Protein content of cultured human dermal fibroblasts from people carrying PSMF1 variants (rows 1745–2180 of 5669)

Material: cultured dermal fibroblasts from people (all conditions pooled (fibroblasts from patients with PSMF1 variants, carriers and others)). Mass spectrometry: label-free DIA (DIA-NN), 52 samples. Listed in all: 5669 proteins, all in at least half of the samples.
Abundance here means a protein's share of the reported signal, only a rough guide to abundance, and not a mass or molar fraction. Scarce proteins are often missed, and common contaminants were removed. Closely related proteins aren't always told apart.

| rank | symbol | share (ppm) | found in |
| --- | --- | --- | --- |
| 1745 | SCO1 | 79 | 52/52 |
| 1746 | TAPBP | 79 | 52/52 |
| 1747 | CASP6 | 78 | 52/52 |
| 1748 | ACY1 | 78 | 52/52 |
| 1749 | CDC42EP1 | 78 | 52/52 |
| 1750 | COPZ1 | 78 | 52/52 |
| 1751 | TOM1 | 78 | 52/52 |
| 1752 | CNTRL | 78 | 42/52 |
| 1753 | GAS6 | 78 | 52/52 |
| 1754 | PSMD10 | 78 | 52/52 |
| 1755 | GLT8D1 | 78 | 52/52 |
| 1756 | U2AF1 | 78 | 52/52 |
| 1757 | TNXB | 78 | 52/52 |
| 1758 | TMBIM1 | 78 | 52/52 |
| 1759 | PSMB8 | 78 | 52/52 |
| 1760 | ALG5 | 78 | 52/52 |
| 1761 | GNPDA2 | 78 | 52/52 |
| 1762 | CHCHD2 | 78 | 52/52 |
| 1763 | ARFIP1 | 78 | 52/52 |
| 1764 | CD276 | 78 | 52/52 |
| 1765 | AFM | 78 | 50/52 |
| 1766 | ECH1 | 78 | 52/52 |
| 1767 | ALAD | 77 | 52/52 |
| 1768 | SYNPO | 77 | 52/52 |
| 1769 | SLC25A22 | 77 | 52/52 |
| 1770 | TM9SF2 | 77 | 52/52 |
| 1771 | LYPLA1 | 77 | 52/52 |
| 1772 | OGA | 77 | 52/52 |
| 1773 | PACS1 | 77 | 52/52 |
| 1774 | LSM4 | 77 | 52/52 |
| 1775 | DNAJC5 | 77 | 52/52 |
| 1776 | NAT10 | 77 | 52/52 |
| 1777 | PLCD3 | 77 | 52/52 |
| 1778 | POR | 77 | 52/52 |
| 1779 | EXOC1 | 77 | 52/52 |
| 1780 | ATP6V0D1 | 77 | 52/52 |
| 1781 | CSK | 77 | 52/52 |
| 1782 | FUBP1 | 76 | 52/52 |
| 1783 | ATXN2L | 76 | 52/52 |
| 1784 | CACNA2D1 | 76 | 52/52 |
| 1785 | SPTLC1 | 76 | 52/52 |
| 1786 | YIF1A | 76 | 52/52 |
| 1787 | DDR2 | 76 | 52/52 |
| 1788 | H3-7 | 76 | 52/52 |
| 1789 | TMEM205 | 76 | 52/52 |
| 1790 | THBS2 | 76 | 52/52 |
| 1791 | CPT1A | 76 | 52/52 |
| 1792 | KRAS | 76 | 52/52 |
| 1793 | NCAM1 | 76 | 52/52 |
| 1794 | DERL1 | 75 | 52/52 |
| 1795 | TXNDC12 | 75 | 52/52 |
| 1796 | FIS1 | 75 | 52/52 |
| 1797 | FECH | 75 | 52/52 |
| 1798 | RAB5A | 75 | 52/52 |
| 1799 | TMEM263 | 75 | 52/52 |
| 1800 | EXOC8 | 75 | 52/52 |
| 1801 | PCNP | 75 | 52/52 |
| 1802 | PREPL | 75 | 52/52 |
| 1803 | SUCLA2 | 75 | 52/52 |
| 1804 | ECPAS | 75 | 52/52 |
| 1805 | IFI16 | 75 | 52/52 |
| 1806 | PFDN2 | 75 | 52/52 |
| 1807 | SNAP29 | 75 | 52/52 |
| 1808 | PPIL1 | 75 | 52/52 |
| 1809 | DHRS3 | 75 | 51/52 |
| 1810 | LRRC40 | 75 | 52/52 |
| 1811 | LTBP1 | 75 | 52/52 |
| 1812 | GALNS | 75 | 52/52 |
| 1813 | VPS16 | 74 | 52/52 |
| 1814 | NQO2 | 74 | 52/52 |
| 1815 | CD55 | 74 | 52/52 |
| 1816 | RANBP6 | 74 | 52/52 |
| 1817 | ARMT1 | 74 | 52/52 |
| 1818 | NCLN | 74 | 52/52 |
| 1819 | VAC14 | 74 | 52/52 |
| 1820 | CSNK2B | 74 | 52/52 |
| 1821 | TMCO1 | 74 | 52/52 |
| 1822 | SRP72 | 74 | 52/52 |
| 1823 | EPHA2 | 74 | 52/52 |
| 1824 | COPS4 | 74 | 52/52 |
| 1825 | ACBD3 | 74 | 52/52 |
| 1826 | SARNP | 74 | 52/52 |
| 1827 | WDR77 | 74 | 52/52 |
| 1828 | PDCD10 | 74 | 52/52 |
| 1829 | MAP2K2 | 74 | 52/52 |
| 1830 | SGCE | 74 | 52/52 |
| 1831 | LNPEP | 74 | 52/52 |
| 1832 | UBE2Z | 74 | 52/52 |
| 1833 | GNA13 | 73 | 52/52 |
| 1834 | EFR3A | 73 | 52/52 |
| 1835 | KCTD12 | 73 | 52/52 |
| 1836 | EIF5B | 73 | 52/52 |
| 1837 | PMVK | 73 | 52/52 |
| 1838 | DCTN4 | 73 | 52/52 |
| 1839 | KDSR | 73 | 52/52 |
| 1840 | C11orf54 | 73 | 52/52 |
| 1841 | ELN | 73 | 52/52 |
| 1842 | CASK | 73 | 52/52 |
| 1843 | LRRC57 | 73 | 52/52 |
| 1844 | NNT | 73 | 52/52 |
| 1845 | PBDC1 | 73 | 52/52 |
| 1846 | SQSTM1 | 73 | 52/52 |
| 1847 | NUP93 | 73 | 52/52 |
| 1848 | SUMO1 | 73 | 52/52 |
| 1849 | BCAT1 | 73 | 52/52 |
| 1850 | SDC2 | 73 | 52/52 |
| 1851 | UAP1L1 | 73 | 52/52 |
| 1852 | ENG | 72 | 52/52 |
| 1853 | DYNLRB1 | 72 | 52/52 |
| 1854 | ERI3 | 72 | 52/52 |
| 1855 | PRPF19 | 72 | 52/52 |
| 1856 | NAGLU | 72 | 52/52 |
| 1857 | RETREG3 | 72 | 52/52 |
| 1858 | SORBS3 | 72 | 52/52 |
| 1859 | ACAP2 | 72 | 52/52 |
| 1860 | ELAPOR2 | 72 | 46/52 |
| 1861 | SSBP1 | 72 | 52/52 |
| 1862 | RIC8A | 72 | 52/52 |
| 1863 | COPS3 | 72 | 52/52 |
| 1864 | SEC16A | 72 | 52/52 |
| 1865 | VPS26C | 72 | 52/52 |
| 1866 | LIN7C | 71 | 52/52 |
| 1867 | AIFM1 | 71 | 52/52 |
| 1868 | INF2 | 71 | 52/52 |
| 1869 | ISG15 | 71 | 52/52 |
| 1870 | IGF2R | 71 | 52/52 |
| 1871 | MPZL1 | 71 | 52/52 |
| 1872 | DNAJC8 | 71 | 52/52 |
| 1873 | ELMO2 | 71 | 52/52 |
| 1874 | UBXN1 | 71 | 52/52 |
| 1875 | MIA3 | 71 | 52/52 |
| 1876 | EMC7 | 71 | 52/52 |
| 1877 | SLC16A1 | 71 | 52/52 |
| 1878 | SHOC2 | 71 | 52/52 |
| 1879 | NFASC | 71 | 52/52 |
| 1880 | PTGS1 | 71 | 50/52 |
| 1881 | GIGYF2 | 71 | 52/52 |
| 1882 | NSUN2 | 71 | 52/52 |
| 1883 | LIPA | 70 | 52/52 |
| 1884 | TM9SF4 | 70 | 52/52 |
| 1885 | SNAP23 | 70 | 52/52 |
| 1886 | CISD1 | 70 | 52/52 |
| 1887 | WWC2 | 70 | 52/52 |
| 1888 | RAP2B | 70 | 52/52 |
| 1889 | LZIC | 70 | 52/52 |
| 1890 | DRG1 | 70 | 52/52 |
| 1891 | CST3 | 70 | 52/52 |
| 1892 | WASHC4 | 70 | 52/52 |
| 1893 | COMMD4 | 70 | 52/52 |
| 1894 | POFUT2 | 70 | 52/52 |
| 1895 | NDUFB3 | 70 | 52/52 |
| 1896 | PDCD5 | 69 | 52/52 |
| 1897 | STING1 | 69 | 52/52 |
| 1898 | CMBL | 69 | 52/52 |
| 1899 | AP1S1 | 69 | 52/52 |
| 1900 | DPYD | 69 | 52/52 |
| 1901 | TNPO2 | 69 | 52/52 |
| 1902 | HERC4 | 69 | 52/52 |
| 1903 | QKI | 69 | 52/52 |
| 1904 | PTRH2 | 69 | 52/52 |
| 1905 | HSD17B11 | 69 | 52/52 |
| 1906 | COL5A2 | 69 | 52/52 |
| 1907 | FAM120A | 69 | 52/52 |
| 1908 | PTPN23 | 69 | 52/52 |
| 1909 | ADD3 | 69 | 52/52 |
| 1910 | PXDC1 | 69 | 52/52 |
| 1911 | MPST | 69 | 52/52 |
| 1912 | WDFY1 | 69 | 52/52 |
| 1913 | LIMS2 | 68 | 52/52 |
| 1914 | NDUFA9 | 68 | 52/52 |
| 1915 | NDUFV2 | 68 | 52/52 |
| 1916 | PNPLA6 | 68 | 52/52 |
| 1917 | PPP2R5D | 68 | 52/52 |
| 1918 | SRC | 68 | 52/52 |
| 1919 | FHIP2A | 68 | 52/52 |
| 1920 | PBXIP1 | 68 | 52/52 |
| 1921 | ATP6V1D | 68 | 52/52 |
| 1922 | XRN2 | 68 | 52/52 |
| 1923 | EIF2AK2 | 68 | 52/52 |
| 1924 | UBE3C | 68 | 52/52 |
| 1925 | GSK3B | 68 | 52/52 |
| 1926 | RBM8A | 68 | 52/52 |
| 1927 | MMS19 | 68 | 52/52 |
| 1928 | ATOX1 | 68 | 52/52 |
| 1929 | LRRFIP2 | 68 | 52/52 |
| 1930 | ADH1B | 68 | 44/52 |
| 1931 | TASP1 | 68 | 52/52 |
| 1932 | ACTR10 | 68 | 52/52 |
| 1933 | IGF2BP3 | 68 | 48/52 |
| 1934 | MKRN2 | 67 | 52/52 |
| 1935 | AOX1 | 67 | 52/52 |
| 1936 | SMS | 67 | 52/52 |
| 1937 | SHROOM3 | 67 | 52/52 |
| 1938 | CHD3/CHD4 | 67 | 52/52 |
| 1939 | TBL2 | 67 | 52/52 |
| 1940 | BROX | 67 | 52/52 |
| 1941 | SRP68 | 67 | 52/52 |
| 1942 | OPTN | 67 | 52/52 |
| 1943 | HMOX2 | 67 | 52/52 |
| 1944 | PARP4 | 67 | 52/52 |
| 1945 | NT5C | 67 | 52/52 |
| 1946 | CD99 | 67 | 52/52 |
| 1947 | VNN1 | 67 | 52/52 |
| 1948 | SERPINB8 | 67 | 52/52 |
| 1949 | NAPG | 67 | 52/52 |
| 1950 | AP3S1 | 67 | 52/52 |
| 1951 | G3BP2 | 67 | 52/52 |
| 1952 | NRBP1 | 66 | 52/52 |
| 1953 | SLC12A4 | 66 | 52/52 |
| 1954 | PREB | 66 | 52/52 |
| 1955 | PEAK1 | 66 | 52/52 |
| 1956 | RABGAP1 | 66 | 52/52 |
| 1957 | CYC1 | 66 | 52/52 |
| 1958 | ISLR | 66 | 52/52 |
| 1959 | LACTB | 66 | 52/52 |
| 1960 | PSME3 | 66 | 52/52 |
| 1961 | CHMP2B | 66 | 52/52 |
| 1962 | WASF2 | 66 | 52/52 |
| 1963 | SFRP2 | 66 | 42/52 |
| 1964 | MPC2 | 66 | 52/52 |
| 1965 | EBP | 66 | 52/52 |
| 1966 | CERS2 | 66 | 52/52 |
| 1967 | NEK9 | 66 | 52/52 |
| 1968 | EPS15L1 | 66 | 52/52 |
| 1969 | ACOT9 | 66 | 52/52 |
| 1970 | TBCEL | 66 | 52/52 |
| 1971 | ITIH5 | 66 | 48/52 |
| 1972 | PPT1 | 66 | 52/52 |
| 1973 | SMU1 | 66 | 52/52 |
| 1974 | AKT1 | 66 | 52/52 |
| 1975 | PPP1R14A | 66 | 52/52 |
| 1976 | VPS11 | 65 | 52/52 |
| 1977 | GPC4 | 65 | 52/52 |
| 1978 | PAIP1 | 65 | 52/52 |
| 1979 | PAPOLA | 65 | 52/52 |
| 1980 | LOXL1 | 65 | 52/52 |
| 1981 | SMPD1 | 65 | 52/52 |
| 1982 | EIF2A | 65 | 52/52 |
| 1983 | NRM | 65 | 52/52 |
| 1984 | PLEKHO2 | 65 | 52/52 |
| 1985 | MAPRE2 | 65 | 52/52 |
| 1986 | TECR | 65 | 52/52 |
| 1987 | RBM42 | 65 | 44/52 |
| 1988 | XPO4 | 65 | 52/52 |
| 1989 | TIMP2 | 65 | 52/52 |
| 1990 | LYPLA2 | 65 | 52/52 |
| 1991 | ADD1 | 65 | 52/52 |
| 1992 | MTHFD1L | 65 | 52/52 |
| 1993 | EML4 | 65 | 52/52 |
| 1994 | GATD1 | 65 | 52/52 |
| 1995 | NDRG3 | 65 | 52/52 |
| 1996 | SEPHS1 | 65 | 52/52 |
| 1997 | ANGPTL2 | 65 | 52/52 |
| 1998 | ELP4 | 65 | 52/52 |
| 1999 | VPS36 | 65 | 52/52 |
| 2000 | NDUFS3 | 65 | 52/52 |
| 2001 | PCNA | 65 | 52/52 |
| 2002 | CPSF6 | 65 | 52/52 |
| 2003 | EMC4 | 64 | 52/52 |
| 2004 | TSG101 | 64 | 52/52 |
| 2005 | VPS45 | 64 | 52/52 |
| 2006 | PXN | 64 | 52/52 |
| 2007 | CNOT1 | 64 | 52/52 |
| 2008 | GGCX | 64 | 52/52 |
| 2009 | RRAGA | 64 | 52/52 |
| 2010 | CHMP1B | 64 | 52/52 |
| 2011 | LSM2 | 64 | 52/52 |
| 2012 | DPAGT1 | 64 | 52/52 |
| 2013 | COPS7A | 64 | 52/52 |
| 2014 | VKORC1L1 | 64 | 52/52 |
| 2015 | PAPSS2 | 64 | 52/52 |
| 2016 | DAPK2 | 64 | 50/52 |
| 2017 | DDB2 | 64 | 51/52 |
| 2018 | SCYL1 | 64 | 52/52 |
| 2019 | WASL | 64 | 52/52 |
| 2020 | RBM4 | 64 | 52/52 |
| 2021 | COASY | 64 | 52/52 |
| 2022 | WASHC5 | 64 | 52/52 |
| 2023 | CNPY3 | 64 | 52/52 |
| 2024 | MAOA | 64 | 51/52 |
| 2025 | ITSN1 | 64 | 52/52 |
| 2026 | DNAJC11 | 64 | 52/52 |
| 2027 | TMSB4X | 64 | 50/52 |
| 2028 | TIMM44 | 64 | 52/52 |
| 2029 | BCL2L2 | 63 | 52/52 |
| 2030 | UBR4 | 63 | 52/52 |
| 2031 | MRPL13 | 63 | 52/52 |
| 2032 | MEPCE | 63 | 50/52 |
| 2033 | PRRC2C | 63 | 52/52 |
| 2034 | ZC3HAV1 | 63 | 52/52 |
| 2035 | ELMOD2 | 63 | 52/52 |
| 2036 | AGPS | 63 | 52/52 |
| 2037 | ANO6 | 63 | 52/52 |
| 2038 | AHCYL1 | 63 | 52/52 |
| 2039 | FUBP3 | 63 | 52/52 |
| 2040 | SF3A3 | 63 | 52/52 |
| 2041 | PEX11B | 63 | 52/52 |
| 2042 | STAM | 63 | 52/52 |
| 2043 | HDAC1/HDAC2 | 63 | 52/52 |
| 2044 | GMPR2 | 63 | 52/52 |
| 2045 | AEBP1 | 63 | 50/52 |
| 2046 | ZZEF1 | 63 | 52/52 |
| 2047 | KRTCAP2 | 63 | 52/52 |
| 2048 | MTHFD2 | 63 | 52/52 |
| 2049 | SNRNP200 | 63 | 52/52 |
| 2050 | KMT2A | 63 | 52/52 |
| 2051 | UBXN6 | 62 | 52/52 |
| 2052 | ANKFY1 | 62 | 52/52 |
| 2053 | MACROH2A2 | 62 | 52/52 |
| 2054 | ARFGAP3 | 62 | 52/52 |
| 2055 | BPGM | 62 | 52/52 |
| 2056 | STIM1 | 62 | 52/52 |
| 2057 | NDUFAF2 | 62 | 52/52 |
| 2058 | IDH3A | 62 | 52/52 |
| 2059 | HGFAC | 62 | 51/52 |
| 2060 | LSM6 | 62 | 52/52 |
| 2061 | PPP2R2A | 62 | 52/52 |
| 2062 | FUCA2 | 62 | 52/52 |
| 2063 | FAM98B | 62 | 52/52 |
| 2064 | SRSF10 | 62 | 52/52 |
| 2065 | SETD7 | 62 | 52/52 |
| 2066 | VPS26B | 62 | 52/52 |
| 2067 | EHBP1 | 62 | 52/52 |
| 2068 | KRR1 | 62 | 52/52 |
| 2069 | SOD3 | 62 | 52/52 |
| 2070 | EXOC6B | 62 | 52/52 |
| 2071 | JAGN1 | 61 | 52/52 |
| 2072 | SLC2A1 | 61 | 52/52 |
| 2073 | LAMC1 | 61 | 52/52 |
| 2074 | CUL2 | 61 | 52/52 |
| 2075 | CARM1 | 61 | 52/52 |
| 2076 | DHX15 | 61 | 52/52 |
| 2077 | CHORDC1 | 61 | 52/52 |
| 2078 | TUBG1 | 61 | 52/52 |
| 2079 | PIN1 | 61 | 52/52 |
| 2080 | ACSL1 | 61 | 52/52 |
| 2081 | PIK3C3 | 61 | 52/52 |
| 2082 | LIN7A/LIN7C | 61 | 52/52 |
| 2083 | GPAA1 | 61 | 52/52 |
| 2084 | RASA1 | 61 | 52/52 |
| 2085 | PPFIBP1 | 61 | 52/52 |
| 2086 | C1QTNF3 | 61 | 52/52 |
| 2087 | LMAN2L | 61 | 52/52 |
| 2088 | EMC3 | 61 | 52/52 |
| 2089 | PRKRA | 61 | 52/52 |
| 2090 | FMOD | 61 | 52/52 |
| 2091 | EPB41L3 | 61 | 52/52 |
| 2092 | SPR | 61 | 52/52 |
| 2093 | MAN2A1 | 61 | 52/52 |
| 2094 | PAPSS1 | 61 | 52/52 |
| 2095 | SEC24A | 61 | 52/52 |
| 2096 | AGTRAP | 61 | 52/52 |
| 2097 | RAD23A | 61 | 52/52 |
| 2098 | LMF2 | 61 | 52/52 |
| 2099 | THRAP3 | 61 | 52/52 |
| 2100 | SCRN3 | 60 | 52/52 |
| 2101 | GALNT2 | 60 | 52/52 |
| 2102 | LSAMP | 60 | 52/52 |
| 2103 | NDUFS2 | 60 | 52/52 |
| 2104 | TOMM70 | 60 | 52/52 |
| 2105 | SLC30A7 | 60 | 52/52 |
| 2106 | PPIL3 | 60 | 52/52 |
| 2107 | POLD1 | 60 | 49/52 |
| 2108 | STK39 | 60 | 52/52 |
| 2109 | EMC2 | 60 | 52/52 |
| 2110 | DKK2 | 60 | 52/52 |
| 2111 | NUMB | 60 | 52/52 |
| 2112 | TMEM30A | 60 | 52/52 |
| 2113 | SGCB | 60 | 52/52 |
| 2114 | BCLAF1 | 60 | 52/52 |
| 2115 | RANGAP1 | 60 | 52/52 |
| 2116 | ICAM1 | 60 | 52/52 |
| 2117 | HNMT | 60 | 52/52 |
| 2118 | NIPSNAP2 | 60 | 52/52 |
| 2119 | ZEB1 | 60 | 44/52 |
| 2120 | TEP1 | 59 | 52/52 |
| 2121 | GSDMD | 59 | 52/52 |
| 2122 | MXRA8 | 59 | 52/52 |
| 2123 | SPAG9 | 59 | 52/52 |
| 2124 | CTSK | 59 | 52/52 |
| 2125 | APOL2 | 59 | 52/52 |
| 2126 | EXT2 | 59 | 52/52 |
| 2127 | SEPTIN10 | 59 | 52/52 |
| 2128 | CHCHD3 | 59 | 52/52 |
| 2129 | ACTL6A | 59 | 52/52 |
| 2130 | EXOC7 | 59 | 52/52 |
| 2131 | CHMP4A | 59 | 52/52 |
| 2132 | GAR1 | 59 | 52/52 |
| 2133 | EEF1E1 | 59 | 52/52 |
| 2134 | NDUFS7 | 59 | 52/52 |
| 2135 | ITGA2 | 59 | 52/52 |
| 2136 | APOE | 59 | 52/52 |
| 2137 | GAPVD1 | 59 | 52/52 |
| 2138 | SLC25A20 | 59 | 52/52 |
| 2139 | ZC3H15 | 59 | 52/52 |
| 2140 | SNRPA1 | 59 | 52/52 |
| 2141 | PRKD1 | 59 | 52/52 |
| 2142 | EIF2B3 | 59 | 52/52 |
| 2143 | UQCRB | 59 | 52/52 |
| 2144 | PTX3 | 59 | 52/52 |
| 2145 | EDC3 | 59 | 52/52 |
| 2146 | MAP2K3 | 59 | 52/52 |
| 2147 | PRKAB2 | 59 | 52/52 |
| 2148 | TSPAN3 | 59 | 48/52 |
| 2149 | CCDC22 | 59 | 52/52 |
| 2150 | BMP2K | 59 | 52/52 |
| 2151 | TOR1A | 59 | 52/52 |
| 2152 | RABGGTA | 59 | 52/52 |
| 2153 | PARP1 | 59 | 52/52 |
| 2154 | RAB24 | 58 | 52/52 |
| 2155 | DYNLT3 | 58 | 52/52 |
| 2156 | ADPGK | 58 | 52/52 |
| 2157 | EIF3K | 58 | 52/52 |
| 2158 | CSNK1A1 | 58 | 52/52 |
| 2159 | ACOT13 | 58 | 52/52 |
| 2160 | ROCK2 | 58 | 52/52 |
| 2161 | LSM12 | 58 | 52/52 |
| 2162 | GM2A | 58 | 52/52 |
| 2163 | PGM2L1 | 58 | 52/52 |
| 2164 | IL1RAP | 58 | 52/52 |
| 2165 | SUPT5H | 58 | 52/52 |
| 2166 | TMTC3 | 58 | 52/52 |
| 2167 | HRAS | 58 | 52/52 |
| 2168 | PTGFRN | 58 | 52/52 |
| 2169 | TMEM47 | 58 | 51/52 |
| 2170 | PPP4C | 58 | 52/52 |
| 2171 | CDC42EP3 | 58 | 52/52 |
| 2172 | MCU | 58 | 52/52 |
| 2173 | RAB3GAP2 | 58 | 52/52 |
| 2174 | SNX29 | 58 | 52/52 |
| 2175 | HLTF | 58 | 50/52 |
| 2176 | SLC12A9 | 58 | 52/52 |
| 2177 | TTC1 | 58 | 52/52 |
| 2178 | CLINT1 | 58 | 52/52 |
| 2179 | DIP2B | 58 | 52/52 |
| 2180 | DKC1 | 57 | 52/52 |